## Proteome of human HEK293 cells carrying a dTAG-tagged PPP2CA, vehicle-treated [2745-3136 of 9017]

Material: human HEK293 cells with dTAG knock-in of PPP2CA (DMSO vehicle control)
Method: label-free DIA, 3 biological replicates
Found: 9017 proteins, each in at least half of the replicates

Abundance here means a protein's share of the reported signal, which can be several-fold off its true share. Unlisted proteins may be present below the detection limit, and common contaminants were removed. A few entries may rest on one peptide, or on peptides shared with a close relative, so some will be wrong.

gene	protein name	share (ppm)
AURKB	Aurora kinase B	39
ARFGAP2/ARFGAP3	ADP-ribosylation factor GTPase-activating protein 2	39
NRM	Nurim	39
LNPK	Endoplasmic reticulum junction formation protein lunapark	39
VMP1	Vacuole membrane protein 1	39
GUK1	Guanylate kinase	39
TMOD3	Tropomodulin-3	39
MMUT	Methylmalonyl-CoA mutase, mitochondrial	39
POP7	Ribonuclease P protein subunit p20	39
HMGN1	Non-histone chromosomal protein HMG-14	38
XAB2	Pre-mRNA-splicing factor SYF1	38
L2HGDH	L-2-hydroxyglutarate dehydrogenase, mitochondrial	38
TXNRD2	Thioredoxin reductase 2, mitochondrial	38
CDC27	Cell division cycle protein 27 homolog	38
XRN1	5'-3' exoribonuclease 1	38
ARMC1	Armadillo repeat-containing protein 1	38
CRBN	Protein cereblon	38
GMNN	Geminin	38
PSME3IP1	PSME3-interacting protein	38
CPSF4	Cleavage and polyadenylation specificity factor subunit 4	38
ZNF148	Zinc finger protein 148	38
KXD1	KxDL motif-containing protein 1	38
FAHD1	Oxaloacetate tautomerase FAHD1, mitochondrial	38
ATP6V1D	V-type proton ATPase subunit D	38
TBL1XR1	F-box-like/WD repeat-containing protein TBL1XR1	38
DAXX	Death domain-associated protein 6	38
RBBP5	Retinoblastoma-binding protein 5	38
SAFB2	Scaffold attachment factor B2	38
EPB41L3	Band 4.1-like protein 3	38
CPTP	Ceramide-1-phosphate transfer protein	38
GOSR1	Golgi SNAP receptor complex member 1	38
ARHGEF1	Rho guanine nucleotide exchange factor 1	38
EEA1	Early endosome antigen 1	38
ARHGEF12	Rho guanine nucleotide exchange factor 12	38
MRPS9	Small ribosomal subunit protein uS9m	38
RP2	Protein XRP2	38
RER1	Protein RER1	38
DPH5	Diphthine methyl ester synthase	38
KATNA1	Katanin p60 ATPase-containing subunit A1	38
COQ8A	Atypical kinase COQ8A, mitochondrial	38
POLA1	DNA polymerase alpha catalytic subunit	38
CUTA	Protein CutA	38
ZNF512	Zinc finger protein 512	38
MGAT2	Alpha-1,6-mannosyl-glycoprotein 2-beta-N-acetylglucosaminyltransferase	38
PRKCD	Protein kinase C delta type	38
SPAST	Spastin	38
SLC30A7	Zinc transporter 7	38
MRPL22	Large ribosomal subunit protein uL22m	38
ACSM1	Acyl-coenzyme A synthetase ACSM1, mitochondrial	38
STRN4	Striatin-4	38
PAXBP1	PAX3- and PAX7-binding protein 1	38
PITPNA	Phosphatidylinositol transfer protein alpha isoform	38
GBA		38
DMAP1	DNA methyltransferase 1-associated protein 1	37
ERAL1	GTPase Era, mitochondrial	37
CCDC22	Coiled-coil domain-containing protein 22	37
SESN2	Sestrin-2	37
FLOT2	Flotillin-2	37
ARIH2	E3 ubiquitin-protein ligase ARIH2	37
LRP11	Low-density lipoprotein receptor-related protein 11	37
HS2ST1	Heparan sulfate 2-O-sulfotransferase 1	37
GPAA1	GPI-anchor transamidase component GPAA1	37
USP34	Ubiquitin carboxyl-terminal hydrolase 34	37
IPO11	Importin-11	37
MRPL49	Large ribosomal subunit protein mL49	37
MRPL18	Large ribosomal subunit protein uL18m	37
EI24	Etoposide-induced protein 2.4 homolog	37
FAM133A/FAM133B	Protein FAM133A	37
LTN1	E3 ubiquitin-protein ligase listerin	37
PIP5K1A	Phosphatidylinositol 4-phosphate 5-kinase type-1 alpha	37
SMPD4	Sphingomyelin phosphodiesterase 4	37
VPS36	Vacuolar protein-sorting-associated protein 36	37
EFHD2	EF-hand domain-containing protein D2	37
MRPL54	Large ribosomal subunit protein mL54	37
DNAJC19	Mitochondrial import inner membrane translocase subunit TIM14	37
HERC4	Probable E3 ubiquitin-protein ligase HERC4	37
ACAA2	3-ketoacyl-CoA thiolase, mitochondrial	37
PLRG1	Pleiotropic regulator 1	37
TRIM33	E3 ubiquitin-protein ligase TRIM33	37
RSL24D1	Probable ribosome biogenesis protein RLP24	37
GCLC	Glutamate--cysteine ligase catalytic subunit	37
MCRIP1	Mapk-regulated corepressor-interacting protein 1	37
NLN	Neurolysin, mitochondrial	37
STRN	Striatin	37
ABCB7	Iron-sulfur clusters transporter ABCB7, mitochondrial	37
NADK2	NAD kinase 2, mitochondrial	37
CMAS	N-acylneuraminate cytidylyltransferase	37
ATF7IP	Activating transcription factor 7-interacting protein 1	37
CPT2	Carnitine O-palmitoyltransferase 2, mitochondrial	37
PNKP	Bifunctional polynucleotide phosphatase/kinase	37
HAGH	Hydroxyacylglutathione hydrolase, mitochondrial	37
LARP4B	La-related protein 4B	37
AP3M1/AP3M2	AP-3 complex subunit mu-1	37
TBL2	Transducin beta-like protein 2	37
C1orf52	UPF0690 protein C1orf52	37
ZIC2	Zinc finger protein ZIC 2	37
TEX264	Testis-expressed protein 264	37
GRK2/GRK3	Beta-adrenergic receptor kinase 1	37
TMEM147	BOS complex subunit TMEM147	37
DPH1	2-(3-amino-3-carboxypropyl)histidine synthase subunit 1	37
PRPF4B		37
UQCC1	Ubiquinol-cytochrome c reductase complex assembly factor 1	37
TMSB10	Thymosin beta-10	36
UBE2G1	Ubiquitin-conjugating enzyme E2 G1	36
DNAJC2	DnaJ homolog subfamily C member 2	36
UBE2J1	Ubiquitin-conjugating enzyme E2 J1	36
CYB5R1	NADH-cytochrome b5 reductase 1	36
ATP6V1F	V-type proton ATPase subunit F	36
COX6C	Cytochrome c oxidase subunit 6C	36
USP15	Ubiquitin carboxyl-terminal hydrolase 15	36
UTP25	U3 small nucleolar RNA-associated protein 25 homolog	36
RAP2A/RAP2B/RAP2C	Ras-related protein Rap-2a	36
VPS53	Vacuolar protein sorting-associated protein 53 homolog	36
MT-ND5	NADH-ubiquinone oxidoreductase chain 5	36
CLCC1	Chloride channel CLIC-like protein 1	36
ZNF638	Zinc finger protein 638	36
PTPRZ1	Receptor-type tyrosine-protein phosphatase zeta	36
GGPS1	Geranylgeranyl pyrophosphate synthase	36
SMARCD2	SWI/SNF-related matrix-associated actin-dependent regulator of chromatin subfamily D member 2	36
ILK	Scaffold protein ILK	36
AGFG1	Arf-GAP domain and FG repeat-containing protein 1	36
SMAP2	Stromal membrane-associated protein 2	36
CHAF1B	Chromatin assembly factor 1 subunit B	36
SBF1	Myotubularin-related protein 5	36
RMND1	Required for meiotic nuclear division protein 1 homolog	36
TRMT61A	tRNA (adenine(58)-N(1))-methyltransferase catalytic subunit TRMT61A	36
CIZ1	Cip1-interacting zinc finger protein	36
ANXA3	Annexin A3	36
UBR7	Putative E3 ubiquitin-protein ligase UBR7	36
MORF4L2	Mortality factor 4-like protein 2	36
KAT7	Histone acetyltransferase KAT7	36
CPS1	Carbamoyl-phosphate synthase [ammonia], mitochondrial	36
PDPR	Pyruvate dehydrogenase phosphatase regulatory subunit, mitochondrial	36
DVL3	Segment polarity protein dishevelled homolog DVL-3	36
MSI2	RNA-binding protein Musashi homolog 2	36
EXOSC7	Exosome complex component RRP42	36
M6PR	Cation-dependent mannose-6-phosphate receptor	36
DICER1	Endoribonuclease Dicer	36
YME1L1	ATP-dependent zinc metalloprotease YME1L1	36
CHMP4B	Charged multivesicular body protein 4b	36
ORC4	Origin recognition complex subunit 4	36
INCENP	Inner centromere protein	36
PDRG1	p53 and DNA damage-regulated protein 1	36
CDC42EP1	Cdc42 effector protein 1	36
RNF181	E3 ubiquitin-protein ligase RNF181	36
UTP20	Small subunit processome component 20 homolog	36
FANCD2	Fanconi anemia group D2 protein	36
THYN1	Thymocyte nuclear protein 1	35
NDUFB3	NADH dehydrogenase [ubiquinone] 1 beta subcomplex subunit 3	35
ZFPL1	Zinc finger protein-like 1	35
SETD7	Histone-lysine N-methyltransferase SETD7	35
TTK	Dual specificity protein kinase TTK	35
UBR5	E3 ubiquitin-protein ligase UBR5	35
MRPL43	Large ribosomal subunit protein mL43	35
PPM1F	Protein phosphatase 1F	35
SEC23B	Protein transport protein Sec23B	35
CWC22	Pre-mRNA-splicing factor CWC22 homolog	35
MCL1	Induced myeloid leukemia cell differentiation protein Mcl-1	35
YTHDF1/YTHDF3	YTH domain-containing family protein 1	35
ACAA1	3-ketoacyl-CoA thiolase, peroxisomal	35
NVL	Nuclear valosin-containing protein-like	35
ACADVL	Very long-chain specific acyl-CoA dehydrogenase, mitochondrial	35
CCDC18	Coiled-coil domain-containing protein 18	35
PPP4R2	Serine/threonine-protein phosphatase 4 regulatory subunit 2	35
MTMR6	Phosphatidylinositol-3,5-bisphosphate 3-phosphatase MTMR6	35
RBBP6	E3 ubiquitin-protein ligase RBBP6	35
LEMD3	Inner nuclear membrane protein Man1	35
TMEM214	Transmembrane protein 214	35
PAAF1	Proteasomal ATPase-associated factor 1	35
ZW10	Centromere/kinetochore protein zw10 homolog	35
SPATA13	Spermatogenesis-associated protein 13	35
SH3BP4	SH3 domain-binding protein 4	35
TCAF1	TRPM8 channel-associated factor 1	35
NPLOC4	Nuclear protein localization protein 4 homolog	35
SLBP	Histone RNA hairpin-binding protein	35
EEF1AKMT4	EEF1A lysine methyltransferase 4	35
LIG4	DNA ligase 4	35
CMC2	COX assembly mitochondrial protein 2 homolog	35
MAGT1	Dolichyl-diphosphooligosaccharide--protein glycosyltransferase subunit MAGT1	35
GMPR2	GMP reductase 2	35
ARHGAP1	Rho GTPase-activating protein 1	35
RFLNB	Refilin-B	35
UBE3A	Ubiquitin-protein ligase E3A	35
VAMP3	Vesicle-associated membrane protein 3	35
NAA35	N-alpha-acetyltransferase 35, NatC auxiliary subunit	35
CCNB1	G2/mitotic-specific cyclin-B1	35
PAK1IP1	p21-activated protein kinase-interacting protein 1	35
ATP2B1	Plasma membrane calcium-transporting ATPase 1	35
ADGB	Androglobin	35
MAP3K7	Mitogen-activated protein kinase kinase kinase 7	35
CEP170	Centrosomal protein of 170 kDa	35
ARHGEF2	Rho guanine nucleotide exchange factor 2	35
MMGT1	ER membrane protein complex subunit 5	35
UTP11	Probable U3 small nucleolar RNA-associated protein 11	35
GCFC2	Intron Large complex component GCFC2	35
TOMM20	Mitochondrial import receptor subunit TOM20 homolog	35
FAM3C	Protein FAM3C	35
NAPG	Gamma-soluble NSF attachment protein	35
SLFN11	Schlafen family member 11	35
SH3BGRL3	SH3 domain-binding glutamic acid-rich-like protein 3	35
ACO1	Cytoplasmic aconitate hydratase	35
CHCHD1	Small ribosomal subunit protein mS37	35
PTGR2	Prostaglandin reductase 2	35
PKN3	Serine/threonine-protein kinase N3	35
BICD1/BICD2	Protein bicaudal D homolog 1	35
CCDC50	Coiled-coil domain-containing protein 50	35
ACSL4	Long-chain-fatty-acid--CoA ligase 4	34
PDXDC1	Pyridoxal-dependent decarboxylase domain-containing protein 1	34
ACP2	Lysosomal acid phosphatase	34
CLPTM1	Putative lipid scramblase CLPTM1	34
DBF4	Protein DBF4 homolog A	34
NUDCD3	NudC domain-containing protein 3	34
ERCC1	DNA excision repair protein ERCC-1	34
FNTB	Protein farnesyltransferase subunit beta	34
PAXX	Protein PAXX	34
RBFOX2	RNA binding protein fox-1 homolog 2	34
PFKFB2/PFKFB3/PFKFB4	6-phosphofructo-2-kinase/fructose-2,6-bisphosphatase 2	34
JAGN1	Protein jagunal homolog 1	34
PMVK	Phosphomevalonate kinase	34
EXOC6	Exocyst complex component 6	34
DNPEP	Aspartyl aminopeptidase	34
VKORC1	Vitamin K epoxide reductase complex subunit 1	34
MICALL1	MICAL-like protein 1	34
APAF1	Apoptotic protease-activating factor 1	34
RBBP9	Serine hydrolase RBBP9	34
PON2	Serum paraoxonase/arylesterase 2	34
BCL7A	B-cell CLL/lymphoma 7 protein family member A	34
GBE1	1,4-alpha-glucan-branching enzyme	34
NDUFS4	NADH dehydrogenase [ubiquinone] iron-sulfur protein 4, mitochondrial	34
SLC37A4	Glucose-6-phosphate exchanger SLC37A4	34
ARID1A	AT-rich interactive domain-containing protein 1A	34
KTI12	Protein KTI12 homolog	34
SUPV3L1	ATP-dependent RNA helicase SUPV3L1, mitochondrial	34
LPCAT3	Lysophospholipid acyltransferase 5	34
UPF3B	Regulator of nonsense transcripts 3B	34
SUN2	SUN domain-containing protein 2	34
SMYD5	Protein-lysine N-trimethyltransferase SMYD5	34
CCN3	CCN family member 3	34
IRF2BP1	Interferon regulatory factor 2-binding protein 1	34
NDUFB5	NADH dehydrogenase [ubiquinone] 1 beta subcomplex subunit 5, mitochondrial	34
EFHD1/EFHD2	EF-hand domain-containing protein D1	34
PPP6R1	Serine/threonine-protein phosphatase 6 regulatory subunit 1	34
BRD4	Bromodomain-containing protein 4	34
SPRYD7	SPRY domain-containing protein 7	34
RAB3D	Ras-related protein Rab-3D	34
NUB1	NEDD8 ultimate buster 1	34
NRF1	Nuclear respiratory factor 1	34
RHOT2	Mitochondrial Rho GTPase 2	34
GSTM2	Glutathione S-transferase Mu 2	34
GSK3A	Glycogen synthase kinase-3 alpha	34
CD55	Complement decay-accelerating factor	34
UBE2E3	Ubiquitin-conjugating enzyme E2 E3	34
CKM	Creatine kinase M-type	34
PTGR1	Prostaglandin reductase 1	34
EXOC2	Exocyst complex component 2	33
ATP13A1	Endoplasmic reticulum transmembrane helix translocase	33
SPRYD4	SPRY domain-containing protein 4	33
NARS2	Asparaginyl-tRNA synthetase	33
IQGAP2	Ras GTPase-activating-like protein IQGAP2	33
PHF3	PHD finger protein 3	33
RWDD4	RWD domain-containing protein 4	33
LIPA	Lysosomal acid lipase/cholesteryl ester hydrolase	33
TRIP10	Cdc42-interacting protein 4	33
SLC35E1	Solute carrier family 35 member E1	33
AKAP2		33
STX4	Syntaxin-4	33
MRPL53	Large ribosomal subunit protein mL53	33
SKP2	S-phase kinase-associated protein 2	33
CAST	Calpastatin	33
DBN1	Drebrin	33
DPP9	Dipeptidyl peptidase 9	33
SPATS2L	SPATS2-like protein	33
IDH3G	Isocitrate dehydrogenase [NAD] subunit gamma, mitochondrial	33
SRCAP	Helicase SRCAP	33
CDC34	Ubiquitin-conjugating enzyme E2 R1	33
MAP3K20	Mitogen-activated protein kinase kinase kinase 20	33
CTNNA1	Catenin alpha-1	33
DPF2	Zinc finger protein ubi-d4	33
EED	Polycomb protein EED	33
CCDC97	Coiled-coil domain-containing protein 97	33
NOL10	Nucleolar protein 10	33
TFCP2/UBP1	Alpha-globin transcription factor CP2	33
LYN	Tyrosine-protein kinase Lyn	33
PHF23	PHD finger protein 23	33
ROCK1/ROCK2	Rho-associated protein kinase 1	33
ABT1	Activator of basal transcription 1	33
WDR74	WD repeat-containing protein 74	33
MRM3	rRNA methyltransferase 3, mitochondrial	33
CC2D1A	Coiled-coil and C2 domain-containing protein 1A	33
HLTF	Helicase-like transcription factor	33
UBE3C	Ubiquitin-protein ligase E3C	33
TBC1D13	TBC1 domain family member 13	33
NCR3LG1	Natural cytotoxicity triggering receptor 3 ligand 1	33
NSMCE4A	Non-structural maintenance of chromosomes element 4 homolog A	33
CEP43	Centrosomal protein 43	33
PPP2R1B	Serine/threonine-protein phosphatase 2A 65 kDa regulatory subunit A beta isoform	33
WDR91	WD repeat-containing protein 91	33
SLC35A4		33
NDUFC2	NADH dehydrogenase [ubiquinone] 1 subunit C2	33
HARS2	Histidine--tRNA ligase, mitochondrial	33
POLR2C	DNA-directed RNA polymerase II subunit RPB3	33
SLC35E3	Solute carrier family 35 member E3	33
VAMP7	Vesicle-associated membrane protein 7	33
YIPF3	Protein YIPF3	33
MRPL10	Large ribosomal subunit protein uL10m	33
ITPR2	Inositol 1,4,5-trisphosphate-gated calcium channel ITPR2	33
CTNNBL1	Beta-catenin-like protein 1	33
USP48	Ubiquitin carboxyl-terminal hydrolase 48	32
TSPAN6	Tetraspanin-6	32
MTMR1	Phosphatidylinositol-3-phosphate phosphatase MTMR1	32
TFB2M	Dimethyladenosine transferase 2, mitochondrial	32
YTHDC2	3'-5' RNA helicase YTHDC2	32
TIMM23	Mitochondrial import inner membrane translocase subunit Tim23	32
OGFOD1	Prolyl 3-hydroxylase OGFOD1	32
SIRT1	NAD-dependent protein deacetylase sirtuin-1	32
OSBP	Oxysterol-binding protein 1	32
DFFB	DNA fragmentation factor subunit beta	32
ADNP	Activity-dependent neuroprotector homeobox protein	32
PLAA	Phospholipase A-2-activating protein	32
QTRT1	Queuine tRNA-ribosyltransferase catalytic subunit 1	32
MPP2/PALS2	MAGUK p55 subfamily member 2	32
DIP2B	Disco-interacting protein 2 homolog B	32
NIBAN2	Protein Niban 2	32
NEMF	Ribosome quality control complex subunit NEMF	32
ELOVL5	Very long chain fatty acid elongase 5	32
TRMT2A	tRNA (uracil-5-)-methyltransferase homolog A	32
BTBD2	BTB/POZ domain-containing protein 2	32
BRCC3	Lys-63-specific deubiquitinase BRCC36	32
POLR3A	DNA-directed RNA polymerase III subunit RPC1	32
INF2	Inverted formin-2	32
MRPL40	Large ribosomal subunit protein mL40	32
CCDC12	Coiled-coil domain-containing protein 12	32
CCNA2	Cyclin-A2	32
PPP2R5D	Serine/threonine-protein phosphatase 2A 56 kDa regulatory subunit delta isoform	32
PAK4	Serine/threonine-protein kinase PAK 4	32
RABEP2	Rab GTPase-binding effector protein 2	32
FTSJ1	tRNA (cytidine(32)/guanosine(34)-2'-O)-methyltransferase	32
ARMC8	Armadillo repeat-containing protein 8	32
EHD3/EHD4	EH domain-containing protein 3	32
CDC23	Cell division cycle protein 23 homolog	32
MRPS18A	Large ribosomal subunit protein mL66	32
WDFY1	WD repeat and FYVE domain-containing protein 1	32
BMI1/PCGF2	Polycomb complex protein BMI-1	32
HLA-B	HLA class I histocompatibility antigen, B alpha chain	32
SCOC	Short coiled-coil protein	32
COMMD4	COMM domain-containing protein 4	32
RNGTT	mRNA-capping enzyme	32
SH3KBP1	SH3 domain-containing kinase-binding protein 1	32
TOR1AIP2		32
TRMT1L	tRNA (guanine(27)-N(2))-dimethyltransferase	32
NUMB	Protein numb homolog	32
UBE2R2	Ubiquitin-conjugating enzyme E2 R2	32
AATF	Protein AATF	32
CHMP4A	Charged multivesicular body protein 4a	32
ASAH1	Acid ceramidase	32
STAMBP	STAM-binding protein	32
MRPL16	Large ribosomal subunit protein uL16m	32
DIP2A	Disco-interacting protein 2 homolog A	32
ACTR1B	Beta-centractin	32
GIPC1	PDZ domain-containing protein GIPC1	32
PCLAF	PCNA-associated factor	32
MIA3	Transport and Golgi organization protein 1 homolog	32
CAMK1/CAMK1D	Calcium/calmodulin-dependent protein kinase type 1	32
SH3GLB2	Endophilin-B2	32
MRPS33	Small ribosomal subunit protein mS33	32
TATDN1	Deoxyribonuclease TATDN1	32
CXorf38	Uncharacterized protein CXorf38	32
ASH2L	Set1/Ash2 histone methyltransferase complex subunit ASH2	32
PLCB3	1-phosphatidylinositol 4,5-bisphosphate phosphodiesterase beta-3	32
OSTC	Oligosaccharyltransferase complex subunit OSTC	31
AS3MT	Arsenite methyltransferase	31
PTPRF/PTPRS	Receptor-type tyrosine-protein phosphatase F	31
RAB6B	Ras-related protein Rab-6B	31
FTO	Alpha-ketoglutarate-dependent dioxygenase FTO	31
OSBPL11	Oxysterol-binding protein-related protein 11	31
MCAM	Cell surface glycoprotein MUC18	31
PPP3R1	Calcineurin subunit B type 1	31
MT-ND1	NADH-ubiquinone oxidoreductase chain 1	31
DPCD	Protein DPCD	31
MRPL48	Large ribosomal subunit protein mL48	31
STOM	Stomatin	31
WDR70	WD repeat-containing protein 70	31
TMX3	Protein disulfide-isomerase TMX3	31
USP47	Ubiquitin carboxyl-terminal hydrolase 47	31
SYNGR1	Synaptogyrin-1	31
POLR3B	DNA-directed RNA polymerase III subunit RPC2	31
CCDC43	Coiled-coil domain-containing protein 43	31
TPX2	Targeting protein for Xklp2	31
RCC1L	RCC1-like G exchanging factor-like protein	31
MCAT	Malonyl-CoA-acyl carrier protein transacylase, mitochondrial	31
ZNF428	Zinc finger protein 428	31
POLR3H	DNA-directed RNA polymerase III subunit RPC8	31